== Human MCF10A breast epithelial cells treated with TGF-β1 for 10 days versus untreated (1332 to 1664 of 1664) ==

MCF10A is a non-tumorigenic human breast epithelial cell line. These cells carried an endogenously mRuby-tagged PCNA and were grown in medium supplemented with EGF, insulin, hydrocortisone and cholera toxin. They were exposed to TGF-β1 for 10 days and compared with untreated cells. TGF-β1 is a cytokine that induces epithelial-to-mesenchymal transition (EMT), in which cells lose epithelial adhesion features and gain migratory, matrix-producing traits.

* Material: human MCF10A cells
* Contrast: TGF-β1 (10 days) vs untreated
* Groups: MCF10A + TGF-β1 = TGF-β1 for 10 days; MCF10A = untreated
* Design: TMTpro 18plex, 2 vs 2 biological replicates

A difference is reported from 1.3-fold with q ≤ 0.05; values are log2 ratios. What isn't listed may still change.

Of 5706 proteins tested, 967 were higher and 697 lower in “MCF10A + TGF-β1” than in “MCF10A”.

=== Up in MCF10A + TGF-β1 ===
Gene,Log2 ratio,Same direction in,q
COG3,+0.5,2/2,3e-05
WASHC3,+0.5,2/2,3e-05
IFIT3,+0.5,2/2,0.001
STK10,+0.5,2/2,3e-05
GOLGA2,+0.5,2/2,3e-05
RAB1A,+0.5,2/2,3e-05
ALDH1L2,+0.5,2/2,3e-05
RUSF1,+0.5,2/2,4e-05
VPS33A,+0.5,2/2,3e-05
STX16,+0.5,2/2,3e-05
NRBP1,+0.5,2/2,3e-05
MAP4K4,+0.5,2/2,3e-05
ALG11,+0.5,2/2,4e-05
CDC42BPA,+0.5,2/2,0.0001
MYL12B,+0.5,2/2,3e-05
RAB27A,+0.5,2/2,0.0001
ATP6V0D1,+0.5,2/2,3e-05
RTN1,+0.5,2/2,0.0004
TBC1D2B,+0.5,2/2,3e-05
TBCEL,+0.5,2/2,8e-05
PACS1,+0.5,2/2,3e-05
CALR,+0.5,2/2,3e-05
MAPRE3,+0.5,2/2,3e-05
ZNF281,+0.5,2/2,0.0003
ATP6V1B2,+0.5,2/2,3e-05
NIPSNAP3A,+0.5,2/2,3e-05
DNMBP,+0.5,2/2,3e-05
SLC35B2,+0.5,2/2,3e-05
LACTB,+0.5,2/2,3e-05
RAB11B,+0.5,2/2,3e-05
FXR2,+0.5,2/2,3e-05
PLS3,+0.5,2/2,3e-05
UFL1,+0.5,2/2,3e-05
SNX3,+0.5,2/2,3e-05
SCCPDH,+0.5,2/2,3e-05
DYSF,+0.5,2/2,0.0002
MACO1,+0.5,2/2,3e-05
C11orf68,+0.5,2/2,3e-05
CHMP2B,+0.5,2/2,3e-05
DPYSL3,+0.5,2/2,0.0002
ITPR3,+0.5,2/2,3e-05
RAB29,+0.5,2/2,3e-05
CLIC1,+0.5,2/2,3e-05
RNF170,+0.5,2/2,4e-05
SNX15,+0.5,2/2,3e-05
RTN4,+0.5,2/2,3e-05
DAXX,+0.5,2/2,0.0001
MPDZ,+0.5,2/2,3e-05
TCAF2,+0.5,2/2,0.0001
SNAP23,+0.5,2/2,0.02
ACTR3,+0.5,2/2,3e-05
HERPUD1,+0.5,2/2,0.0002
IGF2R,+0.5,2/2,3e-05
RAB4B,+0.5,2/2,9e-05
TOLLIP,+0.5,2/2,3e-05
TSC22D2,+0.5,2/2,0.0008
STAM,+0.5,2/2,3e-05
S100A4,+0.5,2/2,4e-05
GOLGA1,+0.5,2/2,4e-05
PCF11,+0.5,2/2,4e-05
SYVN1,+0.5,2/2,4e-05
VPS18,+0.5,2/2,4e-05
VAC14,+0.5,2/2,4e-05
ANXA2,+0.5,2/2,4e-05
TOR1A,+0.5,2/2,4e-05
COG8,+0.5,2/2,4e-05
HELZ2,+0.5,2/2,4e-05
SPECC1L,+0.5,2/2,4e-05
ACYP2,+0.5,2/2,4e-05
AIDA,+0.5,2/2,4e-05
DPAGT1,+0.5,2/2,0.0005
SHKBP1,+0.5,2/2,0.001
PDCL,+0.5,2/2,8e-05
S100A11,+0.5,2/2,4e-05
HEBP1,+0.5,2/2,7e-05
TDRD7,+0.5,2/2,5e-05
OSBPL10,+0.5,2/2,4e-05
TRIP11,+0.5,2/2,4e-05
MFN1,+0.5,2/2,4e-05
COPB1,+0.5,2/2,4e-05
SACS,+0.5,2/2,4e-05
UBXN6,+0.5,2/2,0.0001
ANKLE2,+0.5,2/2,0.0002
RECQL,+0.5,2/2,4e-05
SLC36A1,+0.5,2/2,7e-05
COMMD9,+0.5,2/2,4e-05
MTMR6,+0.5,2/2,4e-05
MAVS,+0.5,2/2,4e-05
NDRG1,+0.5,2/2,4e-05
DDRGK1,+0.5,2/2,4e-05
RAB5A,+0.5,2/2,4e-05
GNE,+0.5,2/2,4e-05
PAGE5,+0.5,2/2,0.003
RAB31,+0.5,2/2,4e-05
ARL8A,+0.4,2/2,0.0002
LRRC59,+0.4,2/2,4e-05
BCAS3,+0.4,2/2,4e-05
SLC35A2,+0.4,2/2,0.0005
GIT2,+0.4,2/2,4e-05
ATP7A,+0.4,2/2,0.0002
CLEC16A,+0.4,2/2,4e-05
COG1,+0.4,2/2,4e-05
ALG2,+0.4,2/2,0.0001
PRKCZ,+0.4,2/2,0.0004
DCTN2,+0.4,2/2,4e-05
CLINT1,+0.4,2/2,4e-05
MYL6B,+0.4,2/2,0.0004
ACTR10,+0.4,2/2,4e-05
AP1M1,+0.4,2/2,4e-05
ROCK1,+0.4,2/2,4e-05
RAB6A,+0.4,2/2,4e-05
TUBB4B,+0.4,2/2,0.001
ACTB,+0.4,2/2,4e-05
ATP6V1C1,+0.4,2/2,4e-05
PRKAA1,+0.4,2/2,4e-05
WASH2P,+0.4,2/2,4e-05
LAMTOR2,+0.4,2/2,4e-05
ALKBH6,+0.4,2/2,4e-05
RALB,+0.4,2/2,8e-05
ABCD1,+0.4,2/2,9e-05
PAWR,+0.4,2/2,5e-05
CAPG,+0.4,2/2,5e-05
CAPZA2,+0.4,2/2,5e-05
MTMR9,+0.4,2/2,5e-05
LAMTOR1,+0.4,2/2,7e-05
RTCA,+0.4,2/2,5e-05
TSG101,+0.4,2/2,5e-05
SPTBN1,+0.4,2/2,5e-05
AP1S1,+0.4,2/2,5e-05
MARK3,+0.4,2/2,5e-05
REXO2,+0.4,2/2,0.0005
HPS5,+0.4,2/2,0.0001
VPS11,+0.4,2/2,5e-05
P4HTM,+0.4,2/2,0.001
RAB18,+0.4,2/2,5e-05
DCTD,+0.4,2/2,5e-05
DHCR7,+0.4,2/2,5e-05
TPM3,+0.4,2/2,5e-05
NRDC,+0.4,2/2,5e-05
ARPC1B,+0.4,2/2,5e-05
PPIB,+0.4,2/2,5e-05
RAB22A,+0.4,2/2,0.0001
RAB7A,+0.4,2/2,5e-05
PPM1F,+0.4,2/2,5e-05
SENP7,+0.4,2/2,5e-05
PAFAH1B1,+0.4,2/2,5e-05
CCDC93,+0.4,2/2,0.0001
AK1,+0.4,2/2,5e-05
TEAD3,+0.4,2/2,0.0003
ZNF806,+0.4,2/2,0.0002
ARL6IP5,+0.4,2/2,5e-05
AKAP9,+0.4,2/2,5e-05
MIA3,+0.4,2/2,5e-05
PPFIA3,+0.4,2/2,0.002
TBCB,+0.4,2/2,7e-05
SORBS2,+0.4,2/2,0.0002
ERO1B,+0.4,2/2,0.001
MTDH,+0.4,2/2,5e-05
KIFC3,+0.4,2/2,0.0003
RELB,+0.4,2/2,0.0002
SLC49A4,+0.4,2/2,5e-05
RPN2,+0.4,2/2,5e-05
ARPC5,+0.4,2/2,5e-05
TBC1D2,+0.4,2/2,6e-05
LEMD2,+0.4,2/2,6e-05
VCX3A,+0.4,2/2,0.001
CFL1,+0.4,2/2,6e-05
GANAB,+0.4,2/2,6e-05
ATP9A,+0.4,2/2,6e-05
TRIM32,+0.4,2/2,6e-05
PAK1,+0.4,2/2,7e-05
GRB2,+0.4,2/2,8e-05
WFS1,+0.4,2/2,6e-05
ATP2C1,+0.4,2/2,6e-05
LRP10,+0.4,2/2,9e-05
EDEM3,+0.4,2/2,6e-05
BIN1,+0.4,2/2,6e-05
CC2D1B,+0.4,2/2,6e-05
POMGNT2,+0.4,2/2,0.001
AKR7A2,+0.4,2/2,0.0003
SEC14L2,+0.4,2/2,6e-05
C7orf25,+0.4,2/2,0.0001
PTPN14,+0.4,2/2,6e-05
STXBP2,+0.4,2/2,6e-05
TRIP10,+0.4,2/2,6e-05
C2CD2L,+0.4,2/2,8e-05
ANXA4,+0.4,2/2,6e-05
ZFYVE19,+0.4,2/2,0.0006
CLGN,+0.4,2/2,0.0002
SND1,+0.4,2/2,6e-05
CAMK2G,+0.4,2/2,6e-05
AP1S2,+0.4,2/2,0.0004
BCL2L1,+0.4,2/2,0.0002
VAPB,+0.4,2/2,7e-05
CAPS,+0.4,2/2,0.0002
ITGB2,+0.4,2/2,7e-05
DYNC1I2,+0.4,2/2,7e-05
MTAP,+0.4,2/2,0.0001
ATG12,+0.4,2/2,7e-05
SRC,+0.4,2/2,7e-05
TUBB6,+0.4,2/2,7e-05
TOR1AIP1,+0.4,2/2,7e-05
CNN3,+0.4,2/2,7e-05
THAP12,+0.4,2/2,7e-05
UBL5,+0.4,2/2,9e-05
IDI1,+0.4,2/2,7e-05
TRADD,+0.4,2/2,0.0001
PRKAG1,+0.4,2/2,7e-05
PPP1R7,+0.4,2/2,7e-05
CAPZB,+0.4,2/2,7e-05
AGPAT1,+0.4,2/2,0.0003
NBAS,+0.4,2/2,7e-05
PURB,+0.4,2/2,7e-05
PDCD6IP,+0.4,2/2,7e-05
CANT1,+0.4,2/2,7e-05
TTC17,+0.4,2/2,0.004
DAAM1,+0.4,2/2,0.0002
NRM,+0.4,2/2,0.0002
SPCS2,+0.4,2/2,7e-05
SNX9,+0.4,2/2,8e-05
UBA7,+0.4,2/2,0.002
WASF2,+0.4,2/2,8e-05
BLOC1S1,+0.4,2/2,0.0002
PREB,+0.4,2/2,8e-05
NIBAN2,+0.4,2/2,8e-05
STARD13,+0.4,2/2,8e-05
VAMP7,+0.4,2/2,8e-05
AP3D1,+0.4,2/2,8e-05
MECP2,+0.4,2/2,8e-05
METTL18,+0.4,2/2,0.0005
SLC27A6,+0.4,2/2,8e-05
LMAN2,+0.4,2/2,8e-05
CYB561A3,+0.4,2/2,0.0002
PDIA3,+0.4,2/2,8e-05
JMJD6,+0.4,2/2,9e-05
WASHC5,+0.4,2/2,8e-05
SIPA1,+0.4,2/2,8e-05
PDXDC1,+0.4,2/2,8e-05
IRGQ,+0.4,2/2,8e-05
CORO1C,+0.4,2/2,8e-05
NSDHL,+0.4,2/2,8e-05
B4GALT1,+0.4,2/2,8e-05
PNP,+0.4,2/2,8e-05
PTK6,+0.4,2/2,0.001
NFKBIE,+0.4,2/2,0.0006
KHNYN,+0.4,2/2,0.0001
DYNC1H1,+0.4,2/2,8e-05
ARMC8,+0.4,2/2,8e-05
SPCS3,+0.4,2/2,8e-05
PTPN21,+0.4,2/2,0.0003
COMMD5,+0.4,2/2,8e-05
ABCD4,+0.4,2/2,0.0006
FEZ2,+0.4,2/2,8e-05
UBXN4,+0.4,2/2,9e-05
CTSC,+0.4,2/2,9e-05
ASAP2,+0.4,2/2,9e-05
UBFD1,+0.4,2/2,9e-05
PDIA6,+0.4,2/2,9e-05
DNAJB11,+0.4,2/2,0.0001
TM9SF2,+0.4,2/2,0.0002
MAN2A1,+0.4,2/2,9e-05
CETN2,+0.4,2/2,9e-05
SH3GLB1,+0.4,2/2,9e-05
AP3S1,+0.4,2/2,9e-05
RP2,+0.4,2/2,9e-05
ACADVL,+0.4,2/2,9e-05
CYCS,+0.4,2/2,9e-05
VPS8,+0.4,2/2,9e-05
CTTN,+0.4,2/2,9e-05
ERC1,+0.4,2/2,9e-05
UBR1,+0.4,2/2,9e-05
TM9SF4,+0.4,2/2,9e-05
BNIP2,+0.4,2/2,9e-05
SAR1B,+0.4,2/2,0.0001
AP2A1,+0.4,2/2,9e-05
GNPDA2,+0.4,2/2,0.0001
ZNRD2,+0.4,2/2,0.0007
HDGFL3,+0.4,2/2,0.0005
GALNT1,+0.4,2/2,0.0001
CAPN2,+0.4,2/2,0.0001
DOCK9,+0.4,2/2,0.0001
IGF2BP3,+0.4,2/2,0.0001
TMF1,+0.4,2/2,0.0001
ERGIC3,+0.4,2/2,0.0001
SEC11A,+0.4,2/2,0.0001
VPS45,+0.4,2/2,0.0001
ARFIP1,+0.4,2/2,0.0001
ITPRIPL2,+0.4,2/2,0.0002
RABL3,+0.4,2/2,0.0001
KLC1,+0.4,2/2,0.0001
OSBPL8,+0.4,2/2,0.0001
RPN1,+0.4,2/2,0.0001
TRAF6,+0.4,2/2,0.0001
APMAP,+0.4,2/2,0.0001
TMED10,+0.4,2/2,0.0001
C12orf57,+0.4,2/2,0.001
PMM1,+0.4,2/2,0.0007
HDAC6,+0.4,2/2,0.0001
DDOST,+0.4,2/2,0.0001
SLC25A35,+0.4,2/2,0.001
TECPR2,+0.4,2/2,0.0001

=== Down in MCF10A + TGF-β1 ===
Gene name,Log2 ratio,Same direction in,q
PACSIN3,-0.4,2/2,0.0002
TOP2A,-0.4,2/2,9e-05
BOLA1,-0.4,2/2,0.0001
MRPL50,-0.4,2/2,9e-05
HIKESHI,-0.4,2/2,9e-05
MARK2,-0.4,2/2,9e-05
IRAK1,-0.4,2/2,9e-05
PSPC1,-0.4,2/2,9e-05
SUCLG1,-0.4,2/2,0.0001
DCXR,-0.4,2/2,0.0001
EXOSC4,-0.4,2/2,0.0003
PDE12,-0.4,2/2,0.0001
KIF22,-0.4,2/2,0.0001
ANAPC5,-0.4,2/2,0.0001
PDAP1,-0.4,2/2,0.0001
PHLDA3,-0.4,2/2,0.0001
DNAAF5,-0.4,2/2,0.0001
DHX30,-0.4,2/2,0.0001
TRMT10C,-0.4,2/2,0.0001
YARS1,-0.4,2/2,0.0001
H2BC20P,-0.4,2/2,0.0001
ADNP,-0.4,2/2,0.0001
FAM83H,-0.4,2/2,0.0001
POLR1B,-0.4,2/2,0.0001
SLC12A2,-0.4,2/2,0.0001
CEP192,-0.4,2/2,0.0001
RAPGEF6,-0.4,2/2,0.0001
UHRF1,-0.4,2/2,0.0001
SMC2,-0.4,2/2,0.0001
NCAPD3,-0.4,2/2,0.0001
OXSM,-0.4,2/2,0.0001
FH,-0.4,2/2,0.0001